# Mmp9 – Matrix metalloproteinase-9, Mus musculus [P41245]

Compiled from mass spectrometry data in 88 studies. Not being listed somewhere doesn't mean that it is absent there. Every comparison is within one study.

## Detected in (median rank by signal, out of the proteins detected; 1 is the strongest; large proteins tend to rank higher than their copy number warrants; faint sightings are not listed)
- bone marrow neutrophils	rank 30 of 3700 (4 studies, 21 to 71)
- blood myeloid cells	rank 100 of 6000 (1 study)
- calvaria	rank 120 of 4600 (1 study)
- pelvis	rank 140 of 6100 (1 study)
- forearm bone	rank 150 of 6400 (1 study)
- Hoxb8-derived neutrophils	rank 120 of 3900 (1 study)
- lung neutrophils	rank 150 of 4000 (2 studies, 60 to 240)
- femur	rank 160 of 3700 (2 studies, 150 to 160)
- bone marrow myeloid cells	rank 56 of 300 (1 study)
- lineage-negative bone marrow cells	rank 210 of 4000 (1 study)
- synovial fluid	rank 150 of 2000 (1 study)
- bone marrow	rank 200 of 2600 (5 studies, 57 to 270)
- osteoclasts	rank 240 of 3400 (1 study)
- myeloid-derived suppressor cells	rank 80 of 340 (1 study)
- cecal contents (microbial community with Mus musculus)	rank 190 of 1800 (1 study)
- monocytic MDSCs	rank 240 of 1900 (1 study)
- saliva	rank 340 of 2700 (1 study)
- oral lavage	rank 100 of 200 (1 study)
- fetal liver HSPCs	rank 520 of 3800 (1 study)
- bronchoalveolar lavage fluid	rank 360 of 1300 (2 studies, 280 to 440)
- urine	rank 460 of 2000 (1 study)
- dendritic cells	rank 250 of 560 (1 study)
- preosteoclasts	rank 800 of 5600 (1 study)
- feces (microbial community with Mus musculus)	rank 360 of 750 (1 study)
- MutuDC cells	rank 1200 of 6400 (1 study)
- abscess interface (Mus musculus with Staphylococcus aureus)	rank 740 of 2200 (1 study)
- kidney abscess (Mus musculus with Staphylococcus aureus)	rank 900 of 2100 (1 study)
- BMA3.1A7 cells	rank 1600 of 5500 (1 study)
- cochlea	rank 780 of 1300 (1 study)
- lung	rank 1700 of 6300 (13 studies, middle half 1600 to 2700)
- spleen	rank 2300 of 6600 (11 studies, middle half 1500 to 2400)
- splenic red pulp macrophages	rank 2600 of 6400 (1 study)
- colon epithelial cells	rank 3400 of 7700 (1 study)
- skeletal muscle	rank 2400 of 3700 (1 study)
- bone marrow-derived macrophages	rank 2900 of 4900 (2 studies, 1300 to 4500)
- brain endothelial cells	rank 3400 of 5500 (1 study)
- spinal cord macrophages	rank 4400 of 8400 (1 study)
- liver	rank 4300 of 6500 (5 studies, 3600 to 5500)

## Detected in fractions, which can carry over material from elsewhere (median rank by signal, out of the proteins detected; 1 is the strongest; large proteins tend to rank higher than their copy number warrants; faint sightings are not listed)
- bone marrow neutrophils, neutrophil extracellular traps (Mus musculus with SFTS virus)	rank 24 of 4200 (1 study)
- bone marrow neutrophils, neutrophil extracellular traps	rank 55 of 4600 (1 study)
- 4T1 cells, microvesicles	rank 77 of 460 (1 study)
- lung, nuclear extract	rank 2000 of 7400 (1 study)

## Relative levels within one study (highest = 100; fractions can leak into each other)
- bone marrow 100, spleen 14, lung 13
- fractions of 4T1 cells: motile vesicles 100, small extracellular vesicles 80, 2800 g pellet 41, large extracellular vesicles 39, down to blebbisomes 35

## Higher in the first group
- low-quality vs standard-quality feeder layer, medium at 16 h, in conditioned medium of lethally irradiated mouse 3T3-J2 fibroblast feeder cells: 7.9-fold (n=3)
- 12 days after Trypanosoma brucei brucei infection vs before infection, in haptoglobin-knockout mice, in blood plasma of haptoglobin-knockout mice: 2.8-fold (n=3)
- LPS vs unstimulated, in neutrophil extracellular traps released by mouse bone marrow neutrophils: 1.5-fold (n=3)
- LPS (48 h) vs unchallenged, wild type mice, in bronchoalveolar lavage fluid of mice: 3.1-fold
- LPS (48 h) vs unchallenged, mannose receptor knockout mice, in bronchoalveolar lavage fluid of mice: 5.8-fold
- neonatal vs normal-hearing adult, in cochleae of male BALB/c mice vs cochleae of adult male BALB/c mice: 2-fold (n=3)
- DSS colitis vs untreated, in FFPE colon tissue of mice: quantified only in DSS (n=3)
- DSS colitis day 10 vs healthy, in decellularized extracellular matrix of colon from mice: 29-fold (n=5)
- DSS colitis day 38 vs healthy, in decellularized extracellular matrix of colon from mice: 17-fold (n=5)
- DSS colitis day 80 vs healthy, in decellularized extracellular matrix of colon from mice: 6.9-fold (n=5)
- treated vs untreated, in distal colon of mice: quantified only in distal colon treated (n=8)
- TGFB1 vs untreated, in wild-type hepatocytes, in conditioned medium (secretome) of cultured wild-type mouse hepatocytes: quantified only in WT TGFB1 (n=4)
- CCDC134 knockout vs control sgRen, in Hoxb8-immortalized myeloid progenitors from C57BL/6 mice differentiated into macrophages in culture: 2.9-fold (n=4)
- day 4 neutrophils vs day 0 progenitors, control cells, in neutrophils differentiated from mouse Hoxb8 cells for 4 days vs mouse Hoxb8 cell-derived progenitors, before differentiation: quantified only in d4 control (n=3)
- ischemia-reperfusion injury vs sham, both on control diet, in kidney of male mice: quantified only in IRI control diet (n=3)
- high-fat diet, L-NAME and chronic hypoxia vs standard chow diet, in left ventricle of adult mice: 1.8-fold (n=5)
- Slc6a6 (TauT) knockout vs wild type, in Lin-negative leukemia stem cells sorted from spleens of leukemic mice: 5.8-fold (n=5)
- CCl4 vs olive oil control, in liver of male C57BL/6 mice: 1.9-fold (n=3)
- hepatocyte Tsc1 knockout with RagA GTP vs wild type, in livers of adult female mice after 24 h fasting: 2.1-fold (n=4)
- LPS vs saline control, in lung of adult male C57BL/6 mice: 2.6-fold (n=3)
- LPS plus insulin vs saline control, in lung of adult male C57BL/6 mice: 2.5-fold (n=3)
- 4T1 tumor-bearing sham-irradiated vs non-tumor-bearing control, in lungs of adult female Balb/c mice: 22-fold (n=4)
- Bothrops jararaca venom (3 h) vs saline, in lung of mice: 2.6-fold (n=6)
- monocytic MDSC vs TAM, in purified monocytic myeloid-derived suppressor cells differentiated ex vivo from bone marrow of C57BL/6 mice vs ex vivo differentiated bone marrow-derived myeloid cells of C57BL/6 mice cultured in B16F0-MCSF conditioned medium: 19-fold (n=3)
- bafilomycin A1 vs mock, in MutuDC dendritic cell line from mouse: 5.7-fold (n=3)
- repeated LPS stimulation (LPS-tolerant) vs untreated, in serum-free culture medium (secretome) of mouse RAW264.7 macrophages: 13-fold (n=4)
- repeated LPS stimulation (LPS-tolerant) vs single LPS stimulation, in serum-free culture medium (secretome) of mouse RAW264.7 macrophages: 13-fold (n=4)
- Pkp2 conditional knockout vs control, in right ventricle of mice: 1.5-fold (n=5)
- 4 weeks vs 1 week of age, in spleen of C57BL/6J mice: 1.7-fold (n=10)

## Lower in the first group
- methyl beta-cyclodextrin (24 h) vs vehicle, in membrane fraction of bone marrow cells from INR leukemic mice cultured ex vivo: 6-fold (n=3)
- Foxn1 overexpression vs GFP control, both in hypoxia, in cultured mouse keratinocytes co-cultured with dermal fibroblasts: 1.8-fold
- Cideb ASO vs control ASO, both on CDAHFD, in liver of mice fed a choline-deficient, L-amino acid-defined, high-fat diet: 2-fold (n=6)
- NPLC0393 vs no NPLC0393, both with CCl4, in liver of male C57BL/6 mice: 1.3-fold (n=3)
- bleomycin (21 days) vs PBS, in wild type, in lung of adult C57BL/6J mice: 1.6-fold (n=3)
- CpG vs mock, in MutuDC dendritic cell line from mouse: 2.9-fold (n=3)
- zileuton vs vehicle gel, both with imiquimod, in back skin of adult mice: 5.9-fold (n=6)
- cligosiban vs vehicle gel, both with imiquimod, in back skin of adult mice: 13-fold (n=6)
- anti-IL-17RA antibody vs vehicle gel, both with imiquimod, in back skin of adult mice: 9.6-fold (n=6)

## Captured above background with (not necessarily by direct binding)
- biotin added vs no biotin, after yeast cell uptake, in streptavidin pull-downs from mouse MuTuDC dendritic cells expressing TurboID-IRAP: quantified only in with biotin (n=4)

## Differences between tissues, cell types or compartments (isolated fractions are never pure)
- MoVes vs large EVs, in extracellular vesicles from mouse 4T1 breast cancer cells: 2.1-fold higher (n=3)
- lung vs liver, ZT7, in Mus musculus nuclear extract: quantified only in Lung ZT7 (n=3)
- lung vs liver, ZT10, in Mus musculus nuclear extract: quantified only in Lung ZT10 (n=3)
- thymus vs spleen, in Mus musculus: quantified only in spleen (n=3)